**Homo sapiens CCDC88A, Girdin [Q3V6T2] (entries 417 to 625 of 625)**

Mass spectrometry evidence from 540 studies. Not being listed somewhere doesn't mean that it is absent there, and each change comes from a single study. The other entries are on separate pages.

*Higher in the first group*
* H9 human embryonic stem cells differentiating into induced neurons by NGN2 induction; day 4 vs day 0 of neuronal differentiation: 1.8-fold (n=2)
* H9 human embryonic stem cells differentiating into induced neurons by NGN2 induction; day 6 vs day 0 of neuronal differentiation: 2-fold (n=2)
* H9 human embryonic stem cells differentiating into induced neurons by NGN2 induction; day 8 vs day 0 of neuronal differentiation: 2.1-fold (n=2); this study has 2 more such comparisons
* human iPSC-derived NGN2-induced glial-free excitatory neurons (igNeurons) differentiated from iPSCs; 9 days of differentiation vs undifferentiated iPSCs: 6-fold (n=3)
* human iPSC-derived NGN2-induced glial-free excitatory neurons (igNeurons) differentiated from iPSCs; day 40 neurons vs undifferentiated iPSCs: 6.5-fold (n=3)
* human iPSC-derived cells carrying doxycycline-inducible NGN2, cultured feeder-free; day 7 of neuronal induction vs undifferentiated iPSCs: 2.2-fold (n=3)
* human iPSC-derived cells carrying doxycycline-inducible NGN2, cultured feeder-free; day 14 of neuronal induction vs undifferentiated iPSCs: 1.8-fold (n=3)
* human induced pluripotent stem cells differentiated into keratinocytes in culture; passage 0 vs day 17 of differentiation: 1.9-fold (n=5)
* human KOLF2.1J iPSCs differentiated into neurons in culture; day 7 of neuronal differentiation vs undifferentiated iPSCs: 3.8-fold (n=5)
* human KOLF2.1J iPSCs differentiated into neurons in culture; day 10 of neuronal differentiation vs undifferentiated iPSCs: 4-fold (n=5)
* human KOLF2.1J iPSCs differentiated into neurons in culture; day 14 of neuronal differentiation vs undifferentiated iPSCs: 3-fold (n=5)
* human KOLF2.1J iPSCs differentiated into neurons in culture; day 21 of neuronal differentiation vs undifferentiated iPSCs: 3-fold (n=5)
* human KOLF2.1J iPSCs differentiated into neurons in culture; day 28 of neuronal differentiation vs undifferentiated iPSCs: 3-fold (n=5)
* human NGN3-inducible iPSC-derived neurons (NGN3m line) differentiated in culture; day 1 vs day 0 of doxycycline-induced NGN3 differentiation: 1.6-fold (n=3)
* human NGN3-inducible iPSC-derived neurons (NGN3m line) differentiated in culture; day 3 vs day 0 of doxycycline-induced NGN3 differentiation: 4.5-fold (n=3)
* human NGN3-inducible iPSC-derived neurons (NGN3m line) differentiated in culture; day 5 vs day 0 of doxycycline-induced NGN3 differentiation: 20-fold (n=3)
* human NGN3-inducible iPSC-derived neurons (NGN3m line) differentiated in culture; day 5 vs day 3 of doxycycline-induced NGN3 differentiation: 4.3-fold (n=3)
* human LUHMES cells differentiated towards neurons in culture; day 15 of differentiation vs day 0, wild type: 5.4-fold (n=3)
* human MDA-MB-231 triple-negative breast cancer cells; radioresistant vs parental (radiosensitive): 1.7-fold (n=3)
* primary human myotubes differentiated in culture from skeletal muscle myoblasts in serum-free medium; IGF1 supplementation vs none, day 5 of differentiation: 1.5-fold (n=4)
* primary human myotubes differentiated in culture from skeletal muscle myoblasts in serum-free medium; IGF1 supplementation vs none, day 8 of differentiation: 1.5-fold (n=4)
* primary human myotubes differentiated in culture from skeletal muscle myoblasts in serum-free medium; IGF1 supplementation vs none, day 9 of differentiation: 1.7-fold (n=4)
* primary human myotubes differentiated in culture from skeletal muscle myoblasts in serum-free medium; IGF1 supplementation vs none, day 10 of differentiation: 1.7-fold (n=4)
* primary human myotubes differentiated in culture from skeletal muscle myoblasts in serum-free medium; day 10 vs day 1 of differentiation, with IGF1: 2.2-fold (n=4)
* human PaTu-8902 pancreatic cancer cells; 5 uM brequinar (7 days) vs DMSO: 1.3-fold (n=3)
* human PC3 prostate cancer cells vs human RWPE-1 benign prostate epithelial cells; PC3 prostate cancer cells vs benign RWPE-1 cells, both in MEM: 1.6-fold (n=3)
* human RD embryonal rhabdomyosarcoma cells; STAU1 knockdown vs control: 1.6-fold (n=3)
* human ReNcell neural stem cells differentiated into neurons; day 3 vs day 0 of neuronal induction, 2D culture: 1.4-fold (n=2)
* human ReNcell neural stem cells differentiated into neurons; day 8 vs day 0 of neuronal induction, 2D culture: 1.5-fold (n=2)
* human ReNcell neural stem cells differentiated into neurons; day 3 vs day 0 of neuronal induction, 3D culture: 1.3-fold (n=2)
* human SKOV3-IP1 ovarian cancer cells; 500 nM decitabine vs untreated: 1.7-fold (n=3)
* formalin-fixed paraffin-embedded testis biopsies from men with azoospermia; Sertoli cell only syndrome vs obstructive azoospermia with normal spermatogenesis: 2.2-fold (n=9)

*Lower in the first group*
* human ASC/TERT1 adipose-derived mesenchymal stem cells carrying an empty vector; osteogenic induction for 14 days vs growth medium (day 0), mock control cells: 1.6-fold (n=3)
* human Calu-3 lung adenocarcinoma cells; alpha variant SARS-CoV-2 (7 days) vs not infected: 1.4-fold (n=3)
* primary chronic lymphocytic leukemia B cells from peripheral blood of patients, cultured ex vivo; 24 h after BCR stimulation vs before stimulation: 1.7-fold (n=6)
* primary chronic lymphocytic leukemia B cells from peripheral blood of patients, cultured ex vivo; 48 h after BCR stimulation vs before stimulation: 2.7-fold (n=6)
* primary chronic lymphocytic leukemia B cells from peripheral blood of patients, cultured ex vivo; 96 h after BCR stimulation vs before stimulation: 4.3-fold (n=6)
* human H9 embryonic stem cells grown on Matrigel after passage on mouse feeder fibroblasts; DAP5 shRNA knockdown vs non-targeting shRNA: 2.6-fold (n=4)
* human HCT-116 colon cancer cells; CB039 (24 h) vs DMSO: 3.3-fold (n=4)
* human HCT-116 colon cancer cells; CB093 (24 h) vs DMSO: 2.2-fold (n=4)
* human HEK293T cells; cysteine-free medium vs complete medium (24 h): 1.5-fold (n=4)
* human HEK293T cells; MG132 vs DMSO in cysteine-free medium: 1.5-fold (n=4)
* human HFF-1 foreskin fibroblasts; HCMV infection (72 h) vs mock, in wild-type cells: 1.5-fold (n=4)
* induced hepatocytes differentiated from human iPSCs in culture vs human induced pluripotent stem cells; induced hepatocytes vs iPSCs, both control: quantified only in iPSC control (n=5)
* human induced pluripotent stem cells 201B7 vs human dermal fibroblasts HDF1388 in culture; iPSC 201B7 vs parental dermal fibroblasts: 2.5-fold (n=3)
* human iPSC-derived cardiomyocytes; day 60 vs day 5 of maturation, cTnC D65A mutant: 2.2-fold (n=3)
* human induced pluripotent stem cells differentiated into keratinocytes in culture; day 17 of differentiation vs day 0: 7.6-fold (n=5)
* human Ff-I01 iPSCs differentiated into hepatocyte-like cells in 2D culture; day 4 of differentiation vs day 0 iPSCs: 2.7-fold (n=2)
* human Ff-I01 iPSCs differentiated into hepatocyte-like cells in 2D culture; day 7 of differentiation vs day 0 iPSCs: 4.3-fold (n=3)
* human Ff-I01 iPSCs differentiated into hepatocyte-like cells in 2D culture; day 9 of differentiation vs day 0 iPSCs: 3.5-fold (n=3)
* human Ff-I01 iPSCs differentiated into hepatocyte-like cells in 2D culture; day 11 of differentiation vs day 0 iPSCs: 2.8-fold (n=3); this study has 3 more such comparisons
* human K029A melanoma cells; chronic BRAF-inhibitor resistant vs parental, both DMSO-treated: 2-fold (n=3)
* human K562 chronic myeloid leukemia cells and their imatinib-resistant derivative ImR; imatinib-resistant ImR vs parental K562, both drug-free: 1.9-fold (n=4)
* immortalized human KM155C25 skeletal muscle satellite cells; differentiation day 2 (48 h) vs proliferating myoblasts (day -1): 1.3-fold (n=3)
* immortalized human KM155C25 skeletal muscle satellite cells; differentiation day 3 (72 h) vs proliferating myoblasts (day -1): 1.3-fold (n=3)
* immortalized human KM155C25 skeletal muscle satellite cells; differentiation day 4 (96 h) vs proliferating myoblasts (day -1): 1.3-fold (n=3)
* human LNCaP cells; compound T (48 h) vs DMSO: 1.6-fold (n=3)
* laser-microdissected cells from FFPE lymph node tissue of a patient with composite lymphoma; classical Hodgkin lymphoma cells vs germinal centre B cells: 2.2-fold (n=4, technical repeats)
* laser-microdissected cells from FFPE lymph node tissue of a patient with composite lymphoma; classical Hodgkin lymphoma cells vs small lymphocytic lymphoma cells: 2.9-fold (n=4, technical repeats)
* human MD55A3 melanoma cells; IFNγ (250 U/ml, 48 h) vs untreated: 2.6-fold (n=2)
* surface proteins of human monocyte-derived macrophages differentiated in culture from CD14+ blood monocytes; interferon gamma (M1 polarisation) vs M-CSF-only control: 1.7-fold (n=2)
* human NCI-H1944 lung adenocarcinoma cells; IFN-γ (48 h) vs no IFN-γ, both with PTP4A1 siRNA: 1.3-fold (n=3)
* human OMM2.5 uveal melanoma cells expressing Cas9 with a doxycycline-inducible CDS2 sgRNA; doxycycline-induced CDS2 knockout vs DMSO vehicle: 1.4-fold (n=3)
* pancreatic cells differentiated in vitro from human embryonic stem cell line HUES8; day 59 duct-like organoids vs day 13 pancreatic progenitors: 1.5-fold (n=3)
* in vitro differentiated human SGBS adipocytes; 10 µM TBBPA vs DMSO (8 days): 2-fold (n=4)
* in vitro differentiated human SGBS adipocytes; 10 µM TCBPA vs DMSO (8 days): 1.6-fold (n=4)
* patient-derived SU-DIPGXIII diffuse midline glioma cells; FB23-2 (8 µM, 24 h) vs DMSO: quantified only in DMSO control (n=3)
* human THP-1 cells; Semliki Forest virus infection vs mock: 1.5-fold (n=4)

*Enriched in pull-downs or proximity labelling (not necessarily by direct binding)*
* streptavidin pull-downs from human 16HBE bronchial epithelial cells; CAR-BirA BioID vs control construct: 13-fold (n=4)
* PhastID proximity-labeling streptavidin pull-downs from human A549 cells; wild-type KRAS PhastID pull-down vs no-bait control: 13-fold (n=3)
* PhastID proximity-labeling streptavidin pull-downs from human A549 cells; KRAS G12C PhastID pull-down vs no-bait control: 16-fold (n=3)
* PhastID proximity-labeling streptavidin pull-downs from human A549 cells; KRAS G12D PhastID pull-down vs no-bait control: 12-fold (n=3)
* PhastID proximity-labeling streptavidin pull-downs from human A549 cells; KRAS G12V PhastID pull-down vs no-bait control: 2.9-fold (n=3)
* co-immunoprecipitates from transfected human cells; IL-12alpha co-IP vs empty vector, both UV-irradiated: 3.8-fold (n=3)
* co-immunoprecipitates from transfected human cells; IL-23alpha co-IP vs empty vector, both UV-irradiated: 4.6-fold (n=3)
* streptavidin pull-downs of BioID-labelled proteins from human Flp-In T-REx 293 cells; PIH1D1 BioID vs EGFP BioID, with FBS: 24-fold (n=3)
* streptavidin pull-downs of BioID-labelled proteins from human Flp-In T-REx 293 cells; PIH1D1 BioID vs EGFP BioID, starvation: 220-fold (n=3)
* streptavidin pull-downs from human Flp-In T-REx HEK293 cells expressing BirA* fusion proteins, treated with tetracycline and biotin; EPHB6-BirA*-FLAG pull-down vs YFP-BirA*-FLAG control: 20-fold (n=3)
* anti-FLAG pull-downs from human HEK293 cells stably expressing FLAG-HA-tagged proteins; KAT6A wild-type pull-down vs GFP alone: 4.8-fold (n=2)
* anti-FLAG pull-downs from human HEK293 cells stably expressing FLAG-HA-tagged proteins; KAT6A WH1 KQ-AA mutant pull-down vs GFP alone: 6.3-fold (n=3)
* streptavidin pull-downs from human HEK293T cells transiently expressing BirA* fusion proteins; BirA*-LSD1 pull-down vs BirA*-NLS: quantified only in LSD1 bait (n=3)
* streptavidin pull-downs from human HEK293T cells transiently expressing BirA* fusion proteins; BirA*-PHF21A pull-down vs BirA*-NLS: quantified only in PHF21A bait (n=3)
* streptavidin pull-downs from human HEK293T cells; miniTurbo-CSNK1G1 (30 min biotin) vs miniTurbo-V5 alone (60 min biotin): quantified only in CK1γ1 bait (n=3)
* streptavidin pull-downs from human HEK293T cells; miniTurbo-CSNK1G3 (30 min biotin) vs miniTurbo-V5 alone (60 min biotin): quantified only in CK1γ3 bait (n=3)
* BioID1 streptavidin pull-downs from human HEK293T cells; BioID1-LRRK2 pull-down vs BioID1 tag alone: 6.8-fold (n=8)
* streptavidin pull-downs from human HEK293 T-REx cells expressing BirA*-FLAG fusions, induced with tetracycline and treated with biotin; EPHA2-BirA*-FLAG BioID vs YFP-BirA*-FLAG control: 27-fold (n=3)
* streptavidin pull-downs of biotinylated proteins from human HEK293 T-REx cells expressing miniTurboID-V5; PRICKLE3 miniTurboID vs miniTurboID alone: 3.6-fold (n=5)
* streptavidin pull-downs from human hTERT RPE-1 cells after biotin labelling; OPTN-BirA* pull-down vs BirA* alone: 2.9-fold (n=2)
* streptavidin pull-downs from human hTERT RPE-1 cells after biotin labelling; OPTN E50K-BirA* pull-down vs BirA* alone: 3-fold (n=2)
* affinity purifications from immortalized normal human astrocytes; CCDC88A-ALK pull-down vs empty vector pull-down: 2.5-fold (n=3)
* streptavidin pull-downs of biotinylated proteins from human MRC-5/hTERT lung fibroblasts expressing TurboID fusions; TYK2-TurboID vs TurboID-GFP-NES, no IFN-α2: 22-fold (n=3)
* streptavidin pull-downs of biotinylated proteins from human MRC-5/hTERT lung fibroblasts expressing TurboID fusions; TYK2-TurboID vs TurboID-GFP-NES, both with IFN-α2 for 20 min: 8.9-fold (n=3)
* streptavidin pull-downs from a human pancreatic cell line (KP4, Suit-2 or h6c7) expressing BirA* constructs; BirA*-KRasG12V pull-down vs BirA* alone, cells on plastic dishes: quantified only in KRas plastic (n=3)
* streptavidin pull-downs of biotinylated proteins from human RPE1 cells stably expressing mCherry-p62; miniTurbo-mCherry-p62 proximity labelling vs mCherry-p62 without miniTurbo: 3.2-fold (n=4)
* BioID proximity-labelled proteins from human T-REx HEK293 cells; NS2B BioID vs negative control: 7.2-fold (n=4)

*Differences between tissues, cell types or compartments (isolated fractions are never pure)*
* Homo sapiens CD4+ T cells; membrane/organelle fraction vs cytosol, resting cells: 1.5-fold lower (n=3)
* Homo sapiens; cultured fibroblasts vs cultured keratinocytes: 3.9-fold lower (n=5)
* Homo sapiens; foreskin fibroblasts vs HS980 embryonic stem cells: 1.4-fold higher (n=3)
* Homo sapiens; immortalized HCMEC/D3 cells vs primary HBMVEC: 1.5-fold higher (n=3)
* human HEK293T cells expressing cleavable epitope-tagged REEP5; microsomes vs cell lysate: 1.5-fold lower (n=3)
* Homo sapiens; HT-29 cells vs iPSCs: 4.3-fold lower (n=3)
* Homo sapiens; hSYN1::dTomato+ neurons vs SOX2::EGFP+ progenitors at day 40: 1.5-fold higher (n=3)
* Homo sapiens; hSYN1::dTomato+ neurons vs SOX2::EGFP+ progenitors at day 120: 1.5-fold lower (n=3)
* Homo sapiens; RKO cells vs iPSCs: 1.8-fold lower (n=3)

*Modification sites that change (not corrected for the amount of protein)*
* K1242 acetylation (Q3V6T2): human HAP1 cells; HDAC3 knockout with catalytically inactive HDAC3 vs wild type: 1.6-fold lower (n=3)
* S1020 phosphorylation (Q3V6T2): human PANC-1 pancreatic carcinoma cells; vvDD-IL2 vaccinia virus infection vs mock: 1.3-fold higher (n=4)
* S1387 phosphorylation (Q3V6T2): human pancreatic ductal adenocarcinoma cells; copanlisib (24 h) vs vehicle control (24 h): 1.8-fold lower (n=3)
* S1387 phosphorylation (Q3V6T2): human pancreatic ductal adenocarcinoma cells; copanlisib plus subasumstat (24 h) vs vehicle control (24 h): 1.8-fold lower (n=3)
* S1387 phosphorylation (Q3V6T2): human retinal pigment epithelial cells; okadaic acid vs untreated: 1.4-fold lower (n=3)
* S1417 phosphorylation (Q3V6T2): human BL-2 Burkitt lymphoma cells; 30 min anti-IgM stimulation vs unstimulated, both with DMSO solvent: 1.7-fold higher (n=2)
* S1417 phosphorylation (Q3V6T2): washed blood platelets from healthy adult volunteers; CRP-XL (10 µg/ml, 5 min) vs resting: 2.1-fold higher (n=5)
* S1417 phosphorylation (Q3V6T2): human HepG2 cells; 10% serum (10 min) vs untreated: 1.6-fold higher (n=4)
* S1417 phosphorylation (Q3V6T2): human HMEC-1 microvascular endothelial cells; calcium ionophore-derived EVs (30 min) vs PBS: 1.6-fold higher (n=3)
* S1417 phosphorylation (Q3V6T2): human liver cancer cells; PIM3 overexpression vs control: 1.9-fold higher (n=3)
* S1417 phosphorylation (Q3V6T2): human ML-1 cells; 10% serum (10 min) vs untreated: 1.9-fold higher (n=4)
* S1417 phosphorylation (Q3V6T2): human OVCAR5 ovarian cancer cells; cisplatin for 24 h vs untreated, V5 control cells: 2.7-fold lower (n=4)
* S1417 phosphorylation (Q3V6T2): human OVCAR5 ovarian cancer cells; cisplatin for 24 h vs untreated, V5-CT45 cells: 2.1-fold lower (n=4)
* S1417 phosphorylation (Q3V6T2): human retinal pigment epithelial cells; USP7 inhibitor (2 h) vs untreated: 1.8-fold higher (n=3)
* S1417 phosphorylation (Q3V6T2): human retinal pigment epithelial cells; USP7 inhibitor (4 h) vs untreated: 2-fold higher (n=2)
* S1417 phosphorylation (Q3V6T2): human retinal pigment epithelial cells; okadaic acid vs untreated: 3.6-fold higher (n=3)
* S1417 phosphorylation (Q3V6T2): human RPE1 epithelial cells; DYRK1B-SFB overexpression (doxycycline, 36 h) vs DYRK1B control line: 1.7-fold higher (n=2)
* S1417 phosphorylation (Q3V6T2): human SH-SY5Y neuroblastoma cells, serum-starved for 4 h; insulin (10 nM, 15 min) vs unstimulated: 3.4-fold higher (n=5)
* S1417 phosphorylation (Q3V6T2): human SH-SY5Y neuroblastoma cells, serum-starved for 4 h; IGF-1 (10 nM, 15 min) vs unstimulated: 3.6-fold higher (n=6)
* S1417 phosphorylation (Q3V6T2): human SH-SY5Y neuroblastoma cells, serum-starved for 4 h; 1Ins analog (10 nM, 15 min) vs unstimulated: 3.6-fold higher (n=6)
* S1462 phosphorylation (Q3V6T2): human BL-2 Burkitt lymphoma cells; 30 min anti-IgM stimulation vs unstimulated, both with DMSO solvent: 2.6-fold higher (n=2)
* S1533 phosphorylation (Q3V6T2): human cardiac myocytes (HCM) in culture; 10% serum (10 min) vs untreated: 85-fold lower (n=4)
* S1533 phosphorylation (Q3V6T2): human pluripotent stem cells differentiating into cerebral organoids; 8 days vs 0 min of differentiation: 1.4-fold higher (n=4)
* S1561 phosphorylation (Q3V6T2): human BL-2 Burkitt lymphoma cells; 30 min anti-IgM stimulation vs unstimulated, both with DMSO solvent: 1.3-fold lower (n=2)
* S1561 phosphorylation (Q3V6T2): human PANC-1 pancreatic carcinoma cells; vvDD-IL2 vaccinia virus infection vs mock: 1.5-fold lower (n=4)
* S1583 phosphorylation (Q3V6T2): human BL-2 Burkitt lymphoma cells; 30 min anti-IgM stimulation vs unstimulated, both with DMSO solvent: 1.8-fold higher (n=2)
* S1583 phosphorylation (Q3V6T2): human cardiac myocytes (HCM) in culture; 10% serum (10 min) vs untreated: 1.9-fold higher (n=4)
* S1587 phosphorylation (Q3V6T2): human BL-2 Burkitt lymphoma cells; 30 min anti-IgM stimulation vs unstimulated, both with DMSO solvent: 1.6-fold higher (n=2)
* S1587 phosphorylation (Q3V6T2): human cardiac myocytes (HCM) in culture; 10% serum (10 min) vs untreated: 1.9-fold higher (n=4)
* S1587 phosphorylation (Q3V6T2): human HMEC-1 microvascular endothelial cells; calcium ionophore-derived EVs (30 min) vs PBS: 1.7-fold higher (n=3)
* S1603 phosphorylation (Q3V6T2): human cardiac myocytes (HCM) in culture; 10% serum (10 min) vs untreated: 6-fold higher (n=4)
* S1652 phosphorylation (Q3V6T2): human NCI-H358 lung cancer cells; MRTX1257 (72 h) vs DMSO: 2-fold lower (n=4)
* S1652 phosphorylation (Q3V6T2): human PANC-1 pancreatic carcinoma cells; vvDD-IL2 vaccinia virus infection vs mock: 1.4-fold lower (n=4)
* S1653 phosphorylation (Q3V6T2): human OVCAR5 ovarian cancer cells; cisplatin for 24 h vs untreated, V5 control cells: 1.8-fold lower (n=4)
* S1653 phosphorylation (Q3V6T2): human OVCAR-8 ovarian cancer cells; brigatinib (2.5 µM, 24 h) vs untreated: 1.5-fold higher (n=3)
* S1653 phosphorylation (Q3V6T2): human retinal pigment epithelial cells; USP7 inhibitor (2 h) vs untreated: 1.9-fold lower (n=3)
* S1653 phosphorylation (Q3V6T2): human retinal pigment epithelial cells; USP7 inhibitor (4 h) vs untreated: 1.8-fold lower (n=2)
* S1675 phosphorylation (Q3V6T2): human cardiac myocytes (HCM) in culture; 10% serum (10 min) vs untreated: 2.2-fold lower (n=4)
* S1675 phosphorylation (Q3V6T2): human NCI-H358 lung cancer cells; MRTX1257 (24 h) vs DMSO: 1.3-fold lower (n=4)
* S1675 phosphorylation (Q3V6T2): human HCT116 cells; Salmonella infection (30 min) vs uninfected: 1.7-fold higher (n=3)
* S1675 phosphorylation (Q3V6T2): human HCT116 cells; Salmonella infection (2 h) vs uninfected: 1.6-fold higher (n=3)
* S1675 phosphorylation (Q3V6T2): human ML-1 cells; 10% serum (10 min) vs untreated: 2.1-fold lower (n=4)
* S1675 phosphorylation (Q3V6T2): human OVCAR-8 ovarian cancer cells; brigatinib (2.5 µM, 24 h) vs untreated: 1.4-fold higher (n=3)
* S1702 phosphorylation (Q3V6T2): human A549 cells; HBSS starvation (1 h) vs fed DMEM: 1.7-fold higher (n=6)
* S1702 phosphorylation (Q3V6T2): human BL-2 Burkitt lymphoma cells; 30 min anti-IgM stimulation vs unstimulated, both with DMSO solvent: 2-fold lower (n=2)
* S1702 phosphorylation (Q3V6T2): washed blood platelets from healthy adult volunteers; CRP-XL (10 µg/ml, 5 min) vs resting: 1.6-fold lower (n=5)
* S1702 phosphorylation (Q3V6T2): human cardiac myocytes (HCM) in culture; 10% serum (10 min) vs untreated: 2.9-fold lower (n=4)
* S1702 phosphorylation (Q3V6T2): human DLD-1 cells; 10% serum (10 min) vs untreated: 1.7-fold lower (n=4)
* S1702 phosphorylation (Q3V6T2): human NCI-H358 lung cancer cells; MRTX1257 (72 h) vs DMSO: 2.3-fold lower (n=4)
* S1702 phosphorylation (Q3V6T2): human ML-1 cells; 10% serum (10 min) vs untreated: 3.6-fold lower (n=4)
* S1702 phosphorylation (Q3V6T2): human PANC-1 pancreatic carcinoma cells; vvDD-IL2 vaccinia virus infection vs mock: 2.8-fold lower (n=4)
* S1702 phosphorylation (Q3V6T2): human retinal pigment epithelial cells; USP7 inhibitor (2 h) vs untreated: 1.8-fold higher (n=3)
* S1702 phosphorylation (Q3V6T2): human retinal pigment epithelial cells; USP7 inhibitor (4 h) vs untreated: 2.1-fold higher (n=2)
* S1702 phosphorylation (Q3V6T2): differentiated human SGBS adipocytes at day 12; 2 µM rosiglitazone vs solvent control: 2.9-fold lower (n=4)
* S1702 phosphorylation (Q3V6T2): human pluripotent stem cells differentiating into cerebral organoids; 8 days vs 0 min of differentiation: 1.3-fold higher (n=4)
* S1713 phosphorylation (Q3V6T2): human HEK293 cells; MK2206 Akt inhibitor vs DMSO, both with IGF1: 8.5-fold lower (n=3)
* S1715 phosphorylation (Q3V6T2): human cardiac myocytes (HCM) in culture; 10% serum (10 min) vs untreated: 3.5-fold higher (n=4)
* S1715 phosphorylation (Q3V6T2): human HEK293 cells; MK2206 Akt inhibitor vs DMSO, both with IGF1: 6.4-fold lower (n=3)
* S1717 phosphorylation (Q3V6T2): human 5637 bladder cancer cells; hypoxia and glucose deprivation vs normoxia and glucose-replete: 3.6-fold higher (n=3)
* S1717 phosphorylation (Q3V6T2): human cardiac myocytes (HCM) in culture; 10% serum (10 min) vs untreated: 1.6-fold lower (n=4)
* S1717 phosphorylation (Q3V6T2): human DLD-1 cells; 10% serum (10 min) vs untreated: 8.6-fold lower (n=4)
* S1717 phosphorylation (Q3V6T2): human ML-1 cells; 10% serum (10 min) vs untreated: 2.2-fold lower (n=4)
* S1717 phosphorylation (Q3V6T2): human PANC-1 pancreatic carcinoma cells; vvDD-IL2 vaccinia virus infection vs mock: 1.4-fold lower (n=4)
* S1717 phosphorylation (Q3V6T2): human SH-SY5Y neuroblastoma cells, serum-starved for 4 h; 1Ins analog (10 nM, 15 min) vs unstimulated: quantified only in 1Ins analog (n=6)
* S1717 phosphorylation (Q3V6T2): human skin-derived mast cells cultured from skin; SCF (8 min) vs untreated: 2-fold lower (n=3)
* S1717 phosphorylation (Q3V6T2): human skin-derived mast cells cultured from foreskin tissue; SCF (8 min) vs untreated: 2-fold lower (n=3)
* S1717 phosphorylation (Q3V6T2): human pluripotent stem cells differentiating into cerebral organoids; 4 days vs 0 min of differentiation: 1.7-fold higher (n=4)
* S1717 phosphorylation (Q3V6T2): human pluripotent stem cells differentiating into cerebral organoids; 8 days vs 0 min of differentiation: 2.4-fold higher (n=4)
* S1717 phosphorylation (Q3V6T2): human T24 bladder cancer cells; hypoxia and glucose deprivation vs normoxia and glucose-replete: 3.2-fold higher (n=3)
* S1718 phosphorylation (Q3V6T2): human HEK293 cells; MK2206 Akt inhibitor vs DMSO, both with IGF1: 4-fold lower (n=3)
* S1718 phosphorylation (Q3V6T2): human pluripotent stem cells differentiating into cerebral organoids; 8 days vs 0 min of differentiation: 2.1-fold higher (n=4)
* S1796 phosphorylation (Q3V6T2): human cardiac myocytes (HCM) in culture; 10% serum (10 min) vs untreated: 79-fold higher (n=4)
* S1807 phosphorylation (Q3V6T2): human cardiac myocytes (HCM) in culture; 10% serum (10 min) vs untreated: 1.5-fold lower (n=4)
* S1807 phosphorylation (Q3V6T2): human retinal pigment epithelial cells; okadaic acid vs untreated: 1.9-fold higher (n=3)
* S1820 phosphorylation (Q3V6T2): human hepatocellular carcinoma cells, phosphopeptide-enriched; glucagon vs vehicle: 4.4-fold higher (n=4)
* S1820 phosphorylation (Q3V6T2): human PANC-1 pancreatic carcinoma cells; vvDD-IL2 vaccinia virus infection vs mock: 2-fold lower (n=4)
* S1820 phosphorylation (Q3V6T2): differentiated human SGBS adipocytes at day 12; 2 µM rosiglitazone vs solvent control: 2.9-fold higher (n=4)
* S1820 phosphorylation (Q3V6T2): differentiated human SGBS adipocytes at day 12 vs human SGBS preadipocytes; differentiated adipocytes (solvent) vs preadipocytes: 3.8-fold lower (n=4)
* S1820 phosphorylation (Q3V6T2): human pluripotent stem cells differentiating into cerebral organoids; 4 days vs 0 min of differentiation: 2.2-fold higher (n=4)
* S1820 phosphorylation (Q3V6T2): human pluripotent stem cells differentiating into cerebral organoids; 8 days vs 0 min of differentiation: 2.5-fold higher (n=4)
* S1837 phosphorylation (Q3V6T2): human cardiac myocytes (HCM) in culture; 10% serum (10 min) vs untreated: 5.8-fold higher (n=4)
* S233 phosphorylation (Q3V6T2): human cardiac myocytes (HCM) in culture; 10% serum (10 min) vs untreated: 1.7-fold lower (n=4)
* S233 phosphorylation (Q3V6T2): human U251 glioblastoma cells; 10 µM ALGERNON (72 h) vs untreated: 2-fold lower (n=4)
* S237 phosphorylation (Q3V6T2): human cardiac myocytes (HCM) in culture; 10% serum (10 min) vs untreated: 2.3-fold lower (n=4)
* S237 phosphorylation (Q3V6T2): human skin-derived mast cells cultured from skin; SCF (8 min) vs untreated: 2.1-fold lower (n=3)
* S237 phosphorylation (Q3V6T2): human skin-derived mast cells cultured from skin; SCF (30 min) vs untreated: 2.6-fold lower (n=3)
* S237 phosphorylation (Q3V6T2): human skin-derived mast cells cultured from foreskin tissue; SCF (8 min) vs untreated: 2.1-fold lower (n=3)
* S237 phosphorylation (Q3V6T2): human skin-derived mast cells cultured from foreskin tissue; SCF (30 min) vs untreated: 2.6-fold lower (n=3)
* S237 phosphorylation (Q3V6T2): human U251 glioblastoma cells; 10 µM ALGERNON (72 h) vs untreated: 1.5-fold lower (n=4)
* S449 phosphorylation (Q3V6T2): human ML-1 cells; 10% serum (10 min) vs untreated: 1.8-fold higher (n=4)
* S449 phosphorylation (Q3V6T2): CMAS knockout THP-1 macrophages stimulated with LPS; lipid-tethered Siglec-9 glycopolypeptide vs vehicle, both with LPS for 5 min: 3.3-fold higher (n=3)
* T1421 phosphorylation (Q3V6T2): human BL-2 Burkitt lymphoma cells; 30 min anti-IgM stimulation vs unstimulated, both with DMSO solvent: 1.7-fold higher (n=2)
* T1421 phosphorylation (Q3V6T2): human retinal pigment epithelial cells; USP7 inhibitor (2 h) vs untreated: 1.6-fold higher (n=3)
* T1421 phosphorylation (Q3V6T2): human retinal pigment epithelial cells; USP7 inhibitor (4 h) vs untreated: 1.7-fold higher (n=2)
* T1421 phosphorylation (Q3V6T2): human retinal pigment epithelial cells; okadaic acid vs untreated: 3-fold higher (n=3)
* T1535 phosphorylation (Q3V6T2): human SU-DHL-4 cells; additional 10% serum (10 min) vs untreated: 2.7-fold lower (n=4)
* T1801 phosphorylation (Q3V6T2): human D425 medulloblastoma cells; Prostetin (250 nM, 1 h) vs DMSO, both stimulated with bFGF: 1.3-fold lower (n=3)
* T1801 phosphorylation (Q3V6T2): human MIA PaCa-2 cells; 10% serum (10 min) vs untreated: 1.6-fold higher (n=4)
* T1801 phosphorylation (Q3V6T2): human retinal pigment epithelial cells; okadaic acid vs untreated: 1.4-fold higher (n=3)
* T1801 phosphorylation (Q3V6T2): human pluripotent stem cells differentiating into cerebral organoids; 8 days vs 0 min of differentiation: 1.4-fold higher (n=4)
* T1819 phosphorylation (Q3V6T2): differentiated human SGBS adipocytes at day 12; 2 µM rosiglitazone vs solvent control: 2.9-fold higher (n=4)
* Y1799 phosphorylation (Q3V6T2): human K562 chronic myeloid leukemia cells and their imatinib-resistant derivative ImR; imatinib-resistant ImR vs parental K562, both drug-free: 2.4-fold lower (n=4)
* Y1799 phosphorylation (Q3V6T2): human MCF10A cells, confluent, 24 h after medium change; PTPRK knockout vs wild type: 1.8-fold higher (n=3)
* Y1799 tyrosine phosphorylation (Q3V6T2): human TMD8 B-cell lymphoma cells expressing analog-sensitive CSK-T266G; 3-IB-PP1 (120 min) vs DMSO: 2.3-fold lower (n=2)
* Y1799 tyrosine phosphorylation (Q3V6T2): human TMD8 B-cell lymphoma cells; CSK inhibitor (120 min) vs DMSO: 3.6-fold lower (n=3)